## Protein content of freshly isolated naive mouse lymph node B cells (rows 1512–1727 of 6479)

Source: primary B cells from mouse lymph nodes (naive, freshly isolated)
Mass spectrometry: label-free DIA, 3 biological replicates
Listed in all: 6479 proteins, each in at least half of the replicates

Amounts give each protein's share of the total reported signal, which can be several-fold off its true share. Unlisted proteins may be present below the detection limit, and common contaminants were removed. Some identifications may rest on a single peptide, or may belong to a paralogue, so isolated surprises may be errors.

Pre-mRNA-splicing factor 38B (Prpf38b) [Q80SY5]: 67 ppm; Protein polybromo-1 (Pbrm1) [Q8BSQ9]: 67 ppm; Epidermal growth factor receptor substrate 15 (Eps15) [P42567]: 67 ppm; RNA polymerase-associated protein RTF1 homolog (Rtf1) [A2AQ19]: 67 ppm; Q80Sec24 related gene family, member B (S. cerevisiae) (Sec24b) [Q80ZX0]: 67 ppm; Ubiquitin carboxyl-terminal hydrolase isozyme L5 (Uchl5) [Q9WUP7]: 67 ppm; SWI/SNF-related matrix-associated actin-dependent regulator of chromatin subfamily A member 2 (Smarca2) [Q6DIC0]: 67 ppm; Isoamyl acetate-hydrolyzing esterase 1 homolog (Iah1) [Q9DB29]: 67 ppm; Low affinity immunoglobulin epsilon Fc receptor (Fcer2) [P20693]: 66 ppm; Small ribosomal subunit protein eS27 (Rps27) [Q6ZWU9]: 66 ppm; Glutaredoxin-3 (Glrx3) [Q9CQM9]: 66 ppm; Zinc finger protein 638 (Znf638) [Q61464]: 66 ppm; Programmed cell death protein 6 (Pdcd6) [P12815]: 66 ppm.
Propionyl-CoA carboxylase alpha chain, mitochondrial (Pcca) [Q91ZA3]: 66 ppm; Guanine nucleotide-binding protein subunit alpha-13 (Gna13) [P27601]: 66 ppm; Ubiquitin-conjugating enzyme E2 K (Ube2k) [P61087]: 66 ppm; Friend leukemia integration 1 transcription factor (Fli1) [P26323]: 66 ppm; Delta-aminolevulinic acid dehydratase (Alad) [P10518]: 66 ppm; Alpha-mannosidase 2 (Man2a1) [P27046]: 66 ppm; Sentrin-specific protease 7 (Senp7) [Q8BUH8]: 66 ppm; Semaphorin-4D (Sema4d) [O09126]: 66 ppm; CDP-diacylglycerol--inositol 3-phosphatidyltransferase (Cdipt) [Q8VDP6]: 66 ppm; Exportin-5 (Xpo5) [Q924C1]: 66 ppm; Eukaryotic translation initiation factor 3 subunit K (Eif3k) [Q9DBZ5]: 66 ppm; Calumenin (Calu) [O35887]: 66 ppm; RNA polymerase II subunit A C-terminal domain phosphatase (Ctdp1) [Q7TSG2]: 65 ppm.
Nesprin-3 (Syne3) [Q4FZC9]: 65 ppm; Ras-related protein Rab-43 (Rab43) [Q8CG50]: 65 ppm; B-cell linker protein (Blnk) [Q9QUN3]: 65 ppm; Cullin-5 (Cul5) [Q9D5V5]: 65 ppm; Annexin A4 (Anxa4) [P97429]: 65 ppm; Exosome complex component RRP40 (Exosc3) [Q7TQK4]: 65 ppm; E9Q6Bromodomain PHD finger transcription factor (Bptf) [E9Q6A7]: 65 ppm; Inositol 1,4,5-triphosphate receptor associated 2 (Irag2) [Q60664]: 65 ppm; Eukaryotic translation initiation factor 3 subunit J-B (Eif3j2) [Q66JS6]: 65 ppm; Ras-related protein Rab-6A (Rab6a) [P35279]: 65 ppm; Cytochrome P450 4F3 (Cyp4f3) [Q99N16]: 65 ppm; Putative adenosylhomocysteinase 3 (Ahcyl2) [Q68FL4]: 64 ppm; RNA-binding protein 12 (Rbm12) [Q8R4X3]: 64 ppm.
mRNA turnover protein 4 homolog (Mrto4) [Q9D0I8]: 64 ppm; Exosome complex exonuclease RRP42 (Exosc7) [Q9D0M0]: 64 ppm; Elongator complex protein 1 (Elp1) [Q7TT37]: 64 ppm; A0A286Trafficking protein particle complex 8 (Trappc8) [A0A286YCX6]: 64 ppm; GrpE protein homolog 1, mitochondrial (Grpel1) [Q99LP6]: 64 ppm; Methylthioribulose-1-phosphate dehydratase (Apip) [Q9WVQ5]: 64 ppm; UV excision repair protein RAD23 homolog A (Rad23a) [P54726]: 64 ppm; Small ubiquitin-related modifier 1 (Sumo1) [P63166]: 64 ppm; Peptidyl-prolyl cis-trans isomerase H (Ppih) [Q9D868]: 64 ppm; N-myc-interactor (Nmi) [O35309]: 64 ppm; Phospholipid hydroperoxide glutathione peroxidase GPX4 (Gpx4) [O70325]: 64 ppm; Cordon-bleu protein-like 1 (Cobll1) [Q3UMF0]: 64 ppm; Arf-GAP with coiled-coil, ANK repeat and PH domain-containing protein 2 (Acap2) [Q6ZQK5]: 64 ppm.
Phosphatidylinositol-binding clathrin assembly protein (Picalm) [Q7M6Y3]: 64 ppm; Pyrroline-5-carboxylate reductase 3 (Pycr3) [Q9DCC4]: 64 ppm; Pre-rRNA-processing protein TSR1 homolog (Tsr1) [Q5SWD9]: 64 ppm; Surfeit locus protein 6 (Surf6) [P70279]: 64 ppm; Ubiquitin carboxyl-terminal hydrolase 15 (Usp15) [Q8R5H1]: 63 ppm; Integrator complex subunit 3 (Ints3) [Q7TPD0]: 63 ppm; PHD finger protein 14 (Phf14) [Q9D4H9]: 63 ppm; GDP-L-fucose synthase (Gfus) [P23591]: 63 ppm; RNA-binding protein 27 (Rbm27) [Q5SFM8]: 63 ppm; Cold-inducible RNA-binding protein (Cirbp) [P60824]: 63 ppm; Huntingtin (Htt) [P42859]: 63 ppm; Protein phosphatase 1 regulatory subunit 21 (Ppp1r21) [Q3TDD9]: 63 ppm; DENN domain-containing protein 4B (Dennd4b) [Q3U1Y4]: 63 ppm.
Ribosome biogenesis protein BRX1 homolog (Brix1) [Q9DCA5]: 63 ppm; Zinc finger RNA-binding protein (Zfr) [O88532]: 63 ppm; RNA-binding protein 15 (Rbm15) [Q0VBL3]: 63 ppm; Methionine adenosyltransferase 2 subunit beta (Mat2b) [Q99LB6]: 63 ppm; PH-interacting protein (Phip) [Q8VDD9]: 63 ppm; Dipeptidyl peptidase 1 (Ctsc) [P97821]: 63 ppm; T-lymphocyte surface antigen Ly-9 (Ly9) [Q01965]: 63 ppm; Cyclin-dependent kinase 11B (Cdk11b) [P24788]: 63 ppm; Phosphatidylinositol 3,4,5-trisphosphate-dependent Rac exchanger 1 protein (Prex1) [Q69ZK0]: 63 ppm; Tyrosine-protein phosphatase non-receptor type 11 (Ptpn11) [P35235]: 63 ppm; Exosome complex component MTR3 (Exosc6) [Q8BTW3]: 63 ppm; Guanylate-binding protein 6 (Gbp6) [A0A0G2JDV3]: 63 ppm; DNA replication licensing factor MCM4 (Mcm4) [P49717]: 62 ppm.
FAS-associated factor 2 (Faf2) [Q3TDN2]: 62 ppm; Mitochondrial import inner membrane translocase subunit TIM44 (Timm44) [O35857]: 62 ppm; AT-rich interactive domain-containing protein 1B (Arid1b) [E9Q4N7]: 62 ppm; COP9 signalosome complex subunit 2 (Cops2) [P61202]: 62 ppm; Erlin-2 (Erlin2) [Q8BFZ9]: 62 ppm; Complement component 1 Q subcomponent-binding protein, mitochondrial (C1qbp) [O35658]: 62 ppm; Protein mono-ADP-ribosyltransferase PARP14 (Parp14) [Q2EMV9]: 62 ppm; Chromobox protein homolog 5 (Cbx5) [Q61686]: 62 ppm; Protein virilizer homolog (Virma) [A2AIV2]: 62 ppm; Regulator of G-protein signaling 18 (Rgs18) [Q99PG4]: 62 ppm; SWI/SNF-related matrix-associated actin-dependent regulator of chromatin subfamily B member 1 (Smarcb1) [Q9Z0H3]: 62 ppm; E3 ubiquitin-protein ligase HECTD1 (Hectd1) [Q69ZR2]: 62 ppm; Ribosomal RNA small subunit methyltransferase NEP1 (Emg1) [O35130]: 62 ppm.
H/ACA ribonucleoprotein complex subunit 2 (Nhp2) [Q9CRB2]: 62 ppm; NEDD8 ultimate buster 1 (Nub1) [P54729]: 62 ppm; Iron-sulfur clusters transporter ABCB7, mitochondrial (Abcb7) [Q61102]: 61 ppm; Tumor protein D54 (Tpd52l2) [Q9CYZ2]: 61 ppm; Pre-mRNA 3'-end-processing factor FIP1 (Fip1l1) [Q9D824]: 61 ppm; Phosphofurin acidic cluster sorting protein 1 (Pacs1) [Q8K212]: 61 ppm; Protein arginine N-methyltransferase 5 (Prmt5) [Q8CIG8]: 61 ppm; F-BAR and double SH3 domains protein 2 (Fchsd2) [Q3USJ8]: 61 ppm; Protein transport protein Sec61 subunit beta (Sec61b) [Q9CQS8]: 61 ppm; Schlafen family member 5 (Slfn5) [Q8CBA2]: 61 ppm; Transcriptional regulator ATRX (Atrx) [Q61687]: 61 ppm; Galactokinase (Galk1) [Q9R0N0]: 61 ppm; UBX domain-containing protein 1 (Ubxn1) [Q922Y1]: 61 ppm.
Mitochondrial-processing peptidase subunit alpha (Pmpca) [Q9DC61]: 61 ppm; Protein tyrosine phosphatase receptor type C-associated protein (Ptprcap) [Q64697]: 61 ppm; 2,4-dienoyl-CoA reductase [(3E)-enoyl-CoA-producing], mitochondrial (Decr1) [Q9CQ62]: 61 ppm; Isochorismatase domain-containing protein 1 (Isoc1) [Q91V64]: 61 ppm; ABI gene family member 3 (Abi3) [Q8BYZ1]: 61 ppm; Regulation of nuclear pre-mRNA domain-containing protein 2 (Rprd2) [Q6NXI6]: 60 ppm; Zinc finger CCCH domain-containing protein 4 (Zc3h4) [Q6ZPZ3]: 60 ppm; Proteasome subunit beta type-7 (Psmb7) [P70195]: 60 ppm; Probable rRNA-processing protein EBP2 (Ebna1bp2) [Q9D903]: 60 ppm; Replication factor C subunit 5 (Rfc5) [Q9D0F6]: 60 ppm; Endoplasmic reticulum transmembrane helix translocase (Atp13a1) [Q9EPE9]: 60 ppm; Propionyl-CoA carboxylase beta chain, mitochondrial (Pccb) [Q99MN9]: 60 ppm; Pericentrin (Pcnt) [P48725]: 60 ppm.
Transcriptional repressor protein YY1 (Yy1) [Q00899]: 60 ppm; Exosome complex component RRP46 (Exosc5) [Q9CRA8]: 60 ppm; Replication protein A 32 kDa subunit (Rpa2) [Q62193]: 60 ppm; Protein DDI1 homolog 2 (Ddi2) [A2ADY9]: 60 ppm; WASH complex subunit 4 (Washc4) [Q3UMB9]: 60 ppm; Oxysterol-binding protein 1 (Osbp) [Q3B7Z2]: 60 ppm; ADP-ribosylhydrolase ARH3 (Adprs) [Q8CG72]: 60 ppm; Atlastin-3 (Atl3) [Q91YH5]: 60 ppm; Tuftelin-interacting protein 11 (Tfip11) [Q9ERA6]: 59 ppm; Deaminated glutathione amidase (Nit1) [Q8VDK1]: 59 ppm; Cleavage and polyadenylation specificity factor subunit 7 (Cpsf7) [Q8BTV2]: 59 ppm; Carbonic anhydrase 2 (Ca2) [P00920]: 59 ppm; Pre-mRNA-splicing factor RBM22 (Rbm22) [Q8BHS3]: 59 ppm.
Serine/threonine-protein kinase OSR1 (Oxsr1) [Q6P9R2]: 59 ppm; Deoxyguanosine kinase, mitochondrial (Dguok) [Q9QX60]: 59 ppm; 5'-3' exonuclease PLD4 (Pld4) [Q8BG07]: 59 ppm; Electron transfer flavoprotein-ubiquinone oxidoreductase, mitochondrial (Etfdh) [Q921G7]: 59 ppm; E3 ubiquitin/ISG15 ligase TRIM25 (Trim25) [Q61510]: 59 ppm; Poly(A) polymerase alpha (Papola) [Q61183]: 59 ppm; Enoyl-[acyl-carrier-protein] reductase, mitochondrial (Mecr) [Q9DCS3]: 59 ppm; ATP synthase F(0) complex subunit k, mitochondrial (Atp5mk) [Q78IK2]: 59 ppm; Serine/threonine-protein phosphatase 4 regulatory subunit 3A (Ppp4r3a) [Q6P2K6]: 59 ppm; DNA polymerase delta subunit 2 (Pold2) [O35654]: 59 ppm; DNA repair protein RAD50 (Rad50) [P70388]: 59 ppm; GTP-binding protein 1 (Gtpbp1) [O08582]: 59 ppm; Splicing factor 3A subunit 2 (Sf3a2) [Q62203]: 59 ppm.
Cyclin-dependent kinase 12 (Cdk12) [Q14AX6]: 59 ppm; NADH dehydrogenase [ubiquinone] flavoprotein 2, mitochondrial (Ndufv2) [Q9D6J6]: 59 ppm; Nuclear inhibitor of protein phosphatase 1 (Ppp1r8) [Q8R3G1]: 58 ppm; Vacuolar protein sorting-associated protein 29 (Vps29) [Q9QZ88]: 58 ppm; Proteasome activator complex subunit 3 (Psme3) [P61290]: 58 ppm; EF-hand domain-containing protein D2 (Efhd2) [Q9D8Y0]: 58 ppm; Cullin-1 (Cul1) [Q9WTX6]: 58 ppm; Splicing factor 3B subunit 4 (Sf3b4) [Q8QZY9]: 58 ppm; Serine/threonine-protein kinase 17B (Stk17b) [Q8BG48]: 58 ppm; Pescadillo homolog (Pes1) [Q9EQ61]: 58 ppm; Pleckstrin homology domain-containing family O member 2 (Plekho2) [Q8K124]: 58 ppm; Superkiller complex protein 8 (Skic8) [Q9ERF3]: 58 ppm; Membrane-associated progesterone receptor component 2 (Pgrmc2) [Q80UU9]: 58 ppm.
Dolichyl-diphosphooligosaccharide--protein glycosyltransferase subunit STT3B (Stt3b) [Q3TDQ1]: 58 ppm; Nucleolar GTP-binding protein 2 (Gnl2) [Q99LH1]: 58 ppm; Serine/threonine-protein kinase 26 (Stk26) [Q99JT2]: 58 ppm; A2Midasin (Mdn1) [A2ANY6]: 57 ppm; Hepatoma-derived growth factor-related protein 2 (Hdgfl2) [Q3UMU9]: 57 ppm; Speckle targeted PIP5K1A-regulated poly(A) polymerase (Tut1) [Q8R3F9]: 57 ppm; F-box-like/WD repeat-containing protein TBL1XR1 (Tbl1xr1) [Q8BHJ5]: 57 ppm; Eukaryotic peptide chain release factor GTP-binding subunit ERF3A (Gspt1) [Q8R050]: 57 ppm; Antithrombin-III (Serpinc1) [P32261]: 57 ppm; TBC1 domain family member 15 (Tbc1d15) [Q9CXF4]: 57 ppm; Tudor-interacting repair regulator protein (Nudt16l1) [Q8VHN8]: 57 ppm; NADH dehydrogenase [ubiquinone] iron-sulfur protein 8, mitochondrial (Ndufs8) [Q8K3J1]: 57 ppm; 28S rRNA (cytosine-C(5))-methyltransferase (Nop2) [Q922K7]: 57 ppm.
Large proline-rich protein BAG6 (Bag6) [Q9Z1R2]: 57 ppm; Protein ELYS (Ahctf1) [Q8CJF7]: 57 ppm; V-type proton ATPase subunit E 1 (Atp6v1e1) [P50518]: 57 ppm; Phosphatidylinositol 3-kinase regulatory subunit alpha (Pik3r1) [P26450]: 57 ppm; Nuclear pore complex protein Nup214 (Nup214) [Q80U93]: 57 ppm; Serine/threonine-protein phosphatase 6 regulatory subunit 3 (Ppp6r3) [Q922D4]: 57 ppm; WASH complex subunit 2 (Washc2) [Q6PGL7]: 57 ppm; Thioredoxin domain-containing protein 17 (Txndc17) [Q9CQM5]: 57 ppm; Proline-, glutamic acid- and leucine-rich protein 1 (Pelp1) [Q9DBD5]: 57 ppm; Mitochondrial-processing peptidase subunit beta (Pmpcb) [Q9CXT8]: 57 ppm; PAT complex subunit CCDC47 (Ccdc47) [Q9D024]: 57 ppm; ATP-dependent RNA helicase DHX8 (Dhx8) [A2A4P0]: 57 ppm; Exosome complex component RRP4 (Exosc2) [Q8VBV3]: 56 ppm.
Endophilin-B1 (Sh3glb1) [Q9JK48]: 56 ppm; GTPase Era, mitochondrial (Eral1) [Q9CZU4]: 56 ppm; N-acylneuraminate cytidylyltransferase (Cmas) [Q99KK2]: 56 ppm; Cysteine and histidine-rich domain-containing protein 1 (Chordc1) [Q9D1P4]: 56 ppm; Vacuolar protein sorting-associated protein 11 homolog (Vps11) [Q91W86]: 56 ppm; UPF0696 protein C11orf68 homolog (Bles03) [Q8VD62]: 56 ppm; Scaffold protein ILK (Ilk) [O55222]: 56 ppm; Apoptosis regulator BAX (Bax) [Q07813]: 56 ppm; Eukaryotic translation initiation factor 2A (Eif2a) [Q8BJW6]: 56 ppm; ATP-dependent RNA helicase DDX24 (Ddx24) [Q9ESV0]: 56 ppm; E1A-binding protein p400 (Ep400) [Q8CHI8]: 56 ppm; Mitogen-activated protein kinase 14 (Mapk14) [P47811]: 56 ppm; Zinc phosphodiesterase ELAC protein 2 (Elac2) [Q80Y81]: 56 ppm.
Aflatoxin B1 aldehyde reductase member 2 (Akr7a2) [Q8CG76]: 56 ppm; La-related protein 1 (Larp1) [Q6ZQ58]: 56 ppm; Transcriptional repressor p66 alpha (Gatad2a) [Q8CHY6]: 56 ppm; Protein IWS1 homolog (Iws1) [Q8C1D8]: 56 ppm; Inorganic pyrophosphatase 2, mitochondrial (Ppa2) [Q91VM9]: 56 ppm; Ubiquilin-1 (Ubqln1) [Q8R317]: 56 ppm; Cyclin-dependent kinase inhibitor 1B (Cdkn1b) [P46414]: 55 ppm; Translocon-associated protein subunit delta (Ssr4) [Q62186]: 55 ppm; High mobility group nucleosome-binding domain-containing protein 5 (Hmgn5) [Q9JL35]: 55 ppm; Thymosin beta-10 (Tmsb10) [Q6ZWY8]: 55 ppm; Peptidyl-prolyl cis-trans isomerase-like 4 (Ppil4) [Q9CXG3]: 55 ppm; E3 ubiquitin-protein ligase HECTD3 (Hectd3) [Q3U487]: 55 ppm; Phosphatidylinositol 4,5-bisphosphate 3-kinase catalytic subunit delta isoform (Pik3cd) [O35904]: 55 ppm.
NADPH--cytochrome P450 reductase (Por) [P37040]: 55 ppm; E3 ubiquitin-protein ligase ARIH1 (Arih1) [Q9Z1K5]: 55 ppm; Serine/threonine-protein kinase Nek9 (Nek9) [Q8K1R7]: 55 ppm; Disco-interacting protein 2 homolog B (Dip2b) [Q3UH60]: 55 ppm; Serine/arginine-rich splicing factor 9 (Srsf9) [Q9D0B0]: 55 ppm; BRISC and BRCA1-A complex member 2 (Babam2) [Q8K3W0]: 55 ppm; FAS-associated factor 1 (Faf1) [P54731]: 55 ppm; Extended synaptotagmin-2 (Esyt2) [Q3TZZ7]: 55 ppm.